PSMC6, 26S proteasome regulatory subunit 10B, Homo sapiens (entries 1 to 275 of 1100)

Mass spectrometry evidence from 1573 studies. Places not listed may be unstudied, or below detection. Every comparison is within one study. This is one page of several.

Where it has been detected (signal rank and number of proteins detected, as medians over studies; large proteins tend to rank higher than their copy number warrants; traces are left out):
  NBL-S cells | #120 of 3900 (1 study)
  NLF cells | #120 of 3600 (1 study)
  NCI-H929 cells | #250 of 8500 (1 study)
  THP-1 macrophages (Homo sapiens with Vaccinia virus) | #240 of 7200 (1 study)
  SNU-423 cells | #230 of 6600 (1 study)
  cancer cell lines | #240 of 6900 (2 studies, 150 to 320)
  PSN1 cells | #270 of 8900 (1 study)
  BeWo b30 cells | #200 of 4000 (1 study)
  Hep3B2.1-7 cells | #260 of 6600 (1 study)
  JJN-3 cells | #300 of 8400 (1 study)
  DAOY cells | #250 of 5900 (2 studies, 190 to 320)
  MOLT-4 cells | #250 of 5600 (2 studies, 230 to 270)
  naive pluripotent stem cells | #230 of 4300 (1 study)
  fibroblasts (Homo sapiens with human cytomegalovirus) | #290 of 6600 (1 study)
  IMR-90 cells | #320 of 7500 (1 study)
  HLE-B3 cells | #260 of 4600 (1 study)
  1321N1 cells | #400 of 11000 (1 study)
  HEK293T cells (Homo sapiens with Severe acute respiratory syndrome coronavirus 2) | #280 of 5200 (1 study)
  placenta barrier model | #330 of 7000 (1 study)
  iPSC-derived endothelial cells | #320 of 6700 (1 study)
  LS180 cells | #410 of 11000 (1 study)
  MD55A3 cells | #360 of 7700 (1 study)
  osteosarcoma cells | #350 of 7100 (1 study)
  intestinal organoid monolayers (Homo sapiens with microbial community) | #330 of 6300 (1 study)
  COR-L24 cells | #390 of 8500 (1 study)
  QBI-293 cells | #360 of 7000 (1 study)
  HUVEC-CS cells | #330 of 5900 (1 study)
  pericytes (Homo sapiens with Human immunodeficiency virus 1 with Severe acute respiratory syndrome coronavirus 2) | #360 of 6500 (1 study)
  H9 embryonic stem cells | #300 of 4600 (1 study)
  trophectoderm-like cells | #410 of 8600 (1 study)
  HFFF2 cells (Homo sapiens with Human betaherpesvirus 5) | #370 of 6800 (1 study)
  skin organoid epidermis | #390 of 7100 (1 study)
  Flp-In 293 cells | #400 of 7700 (1 study)
  osteoblasts | #390 of 7100 (1 study)
  cultured cancer cells | #420 of 8300 (1 study)
  pericytes (Homo sapiens with Severe acute respiratory syndrome coronavirus 2) | #380 of 6500 (1 study)
  HFFF-TERT fibroblasts (Homo sapiens with human cytomegalovirus) | #360 of 5800 (1 study)
  SNU-C5 cells (Homo sapiens with Escherichia coli) | #450 of 9100 (1 study)
  Caco-2 cells | #320 of 4500 (7 studies, 170 to 860)
  lymphoma cell lines | #460 of 9100 (1 study)
  BJ-5ta cells | #380 of 6400 (1 study)
  SK-OV-3 cells | #280 of 3400 (6 studies, 130 to 630)
  SW1990 cells | #410 of 7000 (1 study)
  Patu-T cells | #260 of 2800 (1 study)
  SNU-C5 cells | #440 of 8000 (1 study)
  NCI-H1568 cells | #410 of 7200 (1 study)
  lentoid bodies | #460 of 8700 (1 study)
  B-ALL cells | #210 of 1800 (1 study)
  BLM cells | #440 of 7700 (1 study)
  differentiated neural progenitor cells | #390 of 5900 (1 study)
  teratoma | #290 of 3400 (1 study)
  SK-MEL-147 cells | #450 of 8000 (1 study)
  LS1034 cells | #450 of 7900 (1 study)
  Calu-3 cells (Homo sapiens with Severe acute respiratory syndrome coronavirus 2) | #440 of 7400 (4 studies, 400 to 760)
  GSC456 glioblastoma stem cells | #430 of 7000 (1 study)
  SW480 and SW620 cells | #320 of 3700 (1 study)
  organotypic epidermis | #430 of 6700 (1 study)
  LN-229 cells | #230 of 2000 (2 studies, 130 to 340)
  HFFF-TERT fibroblasts (Homo sapiens with Human betaherpesvirus 5) | #440 of 7000 (2 studies, 370 to 520)
  ERα-CALUX cells | #370 of 4700 (1 study)
  cartilage chondrocytes | #300 of 3100 (1 study)
  medulloblastoma tumor | #490 of 8300 (1 study)
  astrocytes (Homo sapiens with Severe acute respiratory syndrome coronavirus 2) | #400 of 5600 (1 study)
  cervical squamous cell carcinoma cells | #430 of 6300 (1 study)
  Caco-2 cells (Homo sapiens with Severe acute respiratory syndrome coronavirus 2) | #380 of 5100 (4 studies, 290 to 570)
  leukemic stem/progenitor cells | #480 of 7800 (1 study)
  ABC-1 cells | #310 of 3300 (1 study)
  iPSC-derived neural cells | #490 of 8300 (1 study)
  medulloblastoma | #480 of 7700 (2 studies, 470 to 480)
  intestinal epithelial cell monolayers | #400 of 5500 (1 study)
  293T cells (Homo sapiens with Severe acute respiratory syndrome coronavirus 2) | #480 of 7600 (1 study)
  Ramos cells | #370 of 4500 (5 studies, 300 to 600)
  giant cell tumor of bone cells | #470 of 7000 (1 study)
  iPSC-derived cardiac cells | #460 of 6800 (1 study)
  iPSC-derived neurons | #460 of 6800 (6 studies, 280 to 580)
  BxPC-3 cells | #330 of 3300 (3 studies, 320 to 330)
  MFM223 and MDA-MB-231 cells | #470 of 6900 (1 study)
  mobilized peripheral blood CD34+ cells | #520 of 8300 (1 study)
  induced pluripotent stem cells | #470 of 7000 (20 studies, middle half 420 to 590)
  OECM-1 cells | #460 of 6700 (1 study)
  pluripotent stem cell-derived neurons | #360 of 4100 (1 study)
  KMS-34 cells | #390 of 4700 (1 study)
  cholangiocytes | #500 of 7500 (1 study)
  NCI-H1650 cells | #330 of 3300 (1 study)
  SKOV3-IP1 cells | #460 of 6300 (1 study)
  LS174T cells | #400 of 4700 (2 studies, 390 to 410)
  RT-112 cells | #290 of 2600 (2 studies, 180 to 400)
  pancreatic duct-like organoids | #420 of 5200 (2 studies, 360 to 470)
  OVCAR-3 cells | #500 of 7300 (3 studies, 450 to 1400)
  Calu-3 cells | #500 of 7400 (2 studies, 470 to 530)
  Panc 10.05 cells | #430 of 5500 (1 study)
  pericytes | #470 of 6500 (1 study)
  pancreatic neuroendocrine neoplasm | #490 of 7000 (1 study)
  A549-ACE2 cells (Homo sapiens with Severe acute respiratory syndrome coronavirus 2) | #450 of 5700 (3 studies, 440 to 790)
  HEL92.1.7 cells | #450 of 5800 (1 study)
  H4 cells | #420 of 5100 (1 study)
  embryoid bodies | #510 of 7200 (1 study)
  Ewing sarcoma cells | #510 of 7300 (1 study)
  NIH:OVCAR-3 cells | #420 of 4900 (1 study)
  A549-hACE2 cells (Homo sapiens with Severe acute respiratory syndrome coronavirus 2) | #490 of 6700 (1 study)
  astrocytes (Homo sapiens with Human immunodeficiency virus 1 with Severe acute respiratory syndrome coronavirus 2) | #450 of 5600 (1 study)
  enteroids | #480 of 6300 (1 study)
  143B cells | #410 of 4500 (1 study)
  JSQ-3 cells | #340 of 3300 (1 study)
  MM6 cells | #470 of 5900 (1 study)
  WaGa cells (Homo sapiens with Merkel cell polyomavirus) | #390 of 4200 (1 study)
  GP2d cells | #480 of 6200 (1 study)
  HT-1080 cells | #430 of 5000 (5 studies, 280 to 640)
  PC-3 cells | #460 of 5800 (10 studies, middle half 370 to 580)
  A549-hACE2 cells | #500 of 6700 (1 study)
  Huh7 cells (Homo sapiens with SARS coronavirus) | #490 of 6500 (1 study)
  iPSC-derived podocytes | #360 of 3400 (1 study)
  CD34+ hematopoietic stem/progenitor cells | #510 of 7000 (1 study)
  mesangial cells | #500 of 6800 (1 study)
  A549-ACE2 cells | #460 of 5700 (3 studies, 450 to 770)
  cerebral organoids | #450 of 5400 (9 studies, middle half 420 to 610)
  bladder cancer cell lines | #430 of 4900 (1 study)
  KYSE-270 cells | #560 of 8300 (1 study)
  Expi293F cells | #360 of 3400 (1 study)
  OCI-Ly1 cells | #550 of 7900 (1 study)
  A549 cells (Homo sapiens with Severe acute respiratory syndrome coronavirus 2) | #390 of 4100 (4 studies, 290 to 680)
  NB1 cells | #570 of 8300 (2 studies, 560 to 580)
  blood | #290 of 2200 (2 studies, 200 to 380)
  tumor | #500 of 6200 (1 study)
  A549 cells (Homo sapiens with Human adenovirus C serotype 5) | #470 of 5600 (1 study)
  iPSC-derived neuronal cells | #550 of 7600 (1 study)
  SQ20B cells | #360 of 3200 (1 study)
  293T cells | #460 of 5400 (2 studies, 440 to 490)
  HCA2 fibroblasts | #280 of 2000 (1 study)
  HepAD38 cells | #420 of 4400 (1 study)
  MNT-1 cells | #480 of 5800 (2 studies, 330 to 640)
  U1 cells (Homo sapiens with Human immunodeficiency virus 1) | #510 of 6400 (1 study)
  iPSC-derived dopaminergic neurons | #590 of 8800 (1 study)
  HMC3 cells | #570 of 8100 (2 studies, 220 to 920)
  T2 cells | #440 of 4700 (1 study)
  bone marrow mesenchymal stem cells | #400 of 4000 (3 studies, 360 to 410)
  hTERT RPE-1 cells | #540 of 7100 (3 studies, 430 to 620)
  KG-1 cells | #500 of 6000 (1 study)
  LNCaP-abl cells | #280 of 1900 (1 study)
  LNCaP AI cells | #530 of 6700 (1 study)
  NT2 cells | #510 of 6100 (2 studies, 410 to 600)
  BT40 cells | #440 of 4600 (1 study)
  hepatic progenitor cells | #380 of 3400 (1 study)
  GAMG cells | #540 of 7000 (2 studies, 480 to 600)
  colorectal cancer organoids | #440 of 4600 (4 studies, 400 to 560)
  EGI-1 cells | #500 of 5800 (1 study)
  ACH-3P cells | #330 of 2600 (1 study)
  stem cell-derived islets | #450 of 4700 (1 study)
  PL45 cells | #330 of 2500 (1 study)
  mammary epithelial and breast cancer cell lines | #430 of 4300 (1 study)
  A549 cells (Homo sapiens with Influenza B virus) | #480 of 5300 (1 study)
  SW48 cells | #380 of 3400 (1 study)
  mammary xenograft tumor (Homo sapiens with Mus musculus) | #590 of 8100 (1 study)
  iPSC-derived cardiomyocyte differentiation culture | #440 of 4400 (1 study)
  A1847 cells | #440 of 4400 (1 study)
  luminal progenitor cells | #500 of 5800 (1 study)
  MDA-MB-468 cells | #500 of 5600 (5 studies, 430 to 940)
  WM239A cells | #560 of 7200 (1 study)
  RD cells (Homo sapiens with Enterovirus A71) | #340 of 2600 (1 study)
  fibroblasts (Homo sapiens with Murine respirovirus) | #570 of 7300 (1 study)
  peripheral blood leukocytes | #430 of 4100 (1 study)
  PeTa cells | #400 of 3700 (1 study)
  low-grade serous ovarian carcinoma cell lines | #500 of 5500 (1 study)
  SET-2 cells | #520 of 5900 (1 study)
  SK-N-BE(2) cells | #540 of 6600 (2 studies, 480 to 600)
  U2OS cells | #470 of 4800 (20 studies, middle half 290 to 550)
  NCI-H838 cells | #380 of 3100 (1 study)
  hESC-derived organoids | #570 of 7200 (1 study)
  A673 cells | #520 of 5900 (2 studies, 340 to 700)
  Panc-1 cells | #500 of 5600 (8 studies, middle half 490 to 570)
  neural stem cells | #620 of 8400 (2 studies, 430 to 820)
  NCI-H1975 cells | #500 of 5500 (2 studies, 500 to 510)
  olfactory neuroepithelial cells | #370 of 2900 (1 study)
  RKO cells | #490 of 5200 (9 studies, middle half 440 to 540)
  A549 cells (Homo sapiens with Influenza A virus) | #570 of 7100 (4 studies, 460 to 640)
  MIA PaCa-2 cells | #490 of 5100 (13 studies, middle half 430 to 650)
  iPSC-derived myoblasts | #520 of 5700 (1 study)
  RPMI-8226 cells | #480 of 4900 (3 studies, 370 to 1200)
  UT-7 cells | #530 of 5900 (1 study)
  imBMEP-A cells | #410 of 3500 (1 study)
  HL-60 cells | #470 of 4600 (6 studies, 200 to 920)
  H4 neuroglioma cells | #410 of 3500 (1 study)
  intermediate monocytes | #440 of 4100 (1 study)
  N/TERT keratinocytes | #480 of 4700 (1 study)
  A2780 cells | #540 of 6100 (4 studies, 100 to 620)
  Ishikawa cells | #510 of 5400 (2 studies, 440 to 580)
  DLD-1 cells | #430 of 3800 (9 studies, middle half 330 to 520)
  MEL202 R625G-DEG cells | #620 of 7900 (1 study)
  dermal lymphatic endothelial cells | #470 of 4600 (1 study)
  SCC61 cells | #400 of 3300 (1 study)
  TIG-3 cells | #570 of 6700 (1 study)
  TT cells | #630 of 8100 (1 study)
  OE19 cells | #400 of 3200 (1 study)
  UPMD2 cells | #390 of 3200 (1 study)
  1BR3-hTERT cells | #600 of 7400 (1 study)
  SU.86.86 cells | #620 of 7900 (1 study)
  SK-N-BE(2)-C cells | #480 of 4700 (1 study)
  KG-1a cells | #540 of 6000 (1 study)
  SW480 cells | #570 of 6500 (9 studies, middle half 420 to 700)
  NCI-H660 cells | #680 of 9500 (1 study)
  SH-SY5Y cells | #590 of 7100 (16 studies, middle half 450 to 740)
  iPSC-derived cortical neurons | #520 of 5500 (2 studies, 470 to 570)
  articular chondrocytes | #600 of 7200 (1 study)
  MAST109 cells | #660 of 8700 (1 study)
  SD-1 cells | #540 of 5700 (1 study)
  SiHa cells (Homo sapiens with Human papillomavirus type 16) | #440 of 3900 (1 study)
  LP-1 cells | #640 of 8100 (1 study)
  A549 cells | #560 of 6100 (32 studies, middle half 430 to 650)
  NCI-H292 cells | #320 of 2000 (1 study)
  urothelial tumoroids | #440 of 3800 (1 study)
  gastric cancer cell lines | #620 of 7500 (1 study)
  OPM-2 cells | #650 of 8100 (1 study)
  UM-UC-3 cells | #460 of 4100 (2 studies, 400 to 520)
  pluripotent stem cells | #540 of 5600 (1 study)
  liver sinusoidal endothelial cells | #590 of 6800 (1 study)
  AMO-1 cells | #450 of 3900 (2 studies, 190 to 720)
  SUIT-2.028 cells | #300 of 1700 (1 study)
  breast cell lines | #350 of 2300 (1 study)
  THP-1 macrophages | #500 of 4800 (9 studies, middle half 440 to 560)
  Huh7 cells (Homo sapiens with Poliovirus) | #310 of 1800 (1 study)
  reticulocytes | #250 of 1200 (1 study)
  EBC-1 cells | #510 of 5000 (2 studies, 270 to 750)
  Mast97 cells | #680 of 8700 (1 study)
  SUM159PT cells | #540 of 5600 (6 studies, 380 to 1100)
  Hs 578T cells | #550 of 5600 (2 studies, 380 to 720)
  RC-K8 cells | #650 of 7800 (1 study)
  Huh7 cells (Homo sapiens with Severe acute respiratory syndrome coronavirus 2) | #560 of 5900 (2 studies, 490 to 640)
  MOLM-13 cells | #510 of 4800 (4 studies, 350 to 870)
  SIG-M5 cells | #560 of 5800 (1 study)
  22Rv1 cells | #520 of 5100 (9 studies, middle half 480 to 770)
  MV4-11 cells | #590 of 6300 (6 studies, 390 to 940)
  A431/CCKBR cells | #440 of 3500 (1 study)
  Ewing sarcoma xenograft tumors (Homo sapiens with Mus musculus) | #550 of 5600 (1 study)
  HPNE cells | #520 of 4900 (1 study)
  hematopoietic stem cells | #440 of 3500 (1 study)
  SK-MEL-239 cells | #510 of 4700 (1 study)
  brain endothelial cells | #690 of 8500 (1 study)
  DKFZ-BT40 cells | #560 of 5600 (1 study)
  stem cell-derived cardiomyocyte aggregates | #470 of 4000 (1 study)
  middle temporal gyrus | #430 of 3200 (1 study)
  SF188 cells | #390 of 2800 (1 study)
  KBM-7 cells | #650 of 7500 (1 study)
  C-28/I2 cells | #460 of 3800 (1 study)
  CD4+ T cells | #540 of 5200 (4 studies, 350 to 2100)
  OKF6/TERT1 cells | #480 of 4100 (1 study)
  HPAF-II cells | #460 of 3800 (2 studies, 360 to 560)
  lung endothelial cells | #690 of 8500 (1 study)
  trophectoderm stem cells | #410 of 3000 (1 study)
  nasal mucosa | #470 of 4000 (1 study)
  RD cells | #660 of 7700 (2 studies, 620 to 700)
  embryonic stem cells | #630 of 7100 (6 studies, 450 to 1000)
  OCI-AML2 cells | #550 of 5200 (2 studies, 430 to 670)
  kidney endothelial cells | #700 of 8500 (1 study)
  LX-2 cells | #650 of 7300 (2 studies, 520 to 770)
  HBEC3-KT cells | #520 of 4600 (1 study)
  2102Ep cells | #430 of 3200 (1 study)
  HEK293T cells | #530 of 4900 (49 studies, middle half 410 to 700)
  RS4;11 cells | #580 of 5800 (1 study)
  coronary artery smooth muscle cells | #460 of 3600 (2 studies, 360 to 560)
  PLB-985 cells | #590 of 5900 (1 study)
  coronary artery endothelial cells | #480 of 3900 (4 studies, 460 to 720)
  RPE1 cells | #420 of 3000 (5 studies, 250 to 570)
  SK-N-BE(2) cells (Homo sapiens with Human alphaherpesvirus 3) | #570 of 5600 (1 study)
  epithelial cells | #410 of 2900 (1 study)
  LM2 cells | #660 of 7400 (1 study)
  pleura | #570 of 5500 (1 study)
  HFFF2 cells | #630 of 6700 (1 study)
  TEX cells | #630 of 6800 (1 study)
  iPSC-derived retinal pigment epithelium | #670 of 7600 (1 study)
  HUVEC | #600 of 6000 (7 studies, 280 to 650)
  jejunal enteroids | #640 of 6700 (1 study)
  SW620 cells | #550 of 5000 (6 studies, 400 to 940)
  cardiac endothelial cells | #710 of 8400 (1 study)
  KCNR cells | #730 of 8700 (1 study)
  germinal vesicle oocytes | #600 of 6000 (1 study)